## Caenorhabditis elegans CELE_F26A1.1 Non-structural maintenance of chromosomes element 4

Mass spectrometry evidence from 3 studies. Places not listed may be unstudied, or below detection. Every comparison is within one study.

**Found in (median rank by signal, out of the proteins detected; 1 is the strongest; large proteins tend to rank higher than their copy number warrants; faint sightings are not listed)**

• whole animal; no. 2700 of 4300 (1 study)

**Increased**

• whole L1 larvae of Caenorhabditis elegans (wild type N2) | UV-B (60 mJ/cm2, 6 h) vs mock treatment | 1.6× (n=5)
• whole Caenorhabditis elegans worms | ufd-3 mutant vs wild type | 2× (n=3)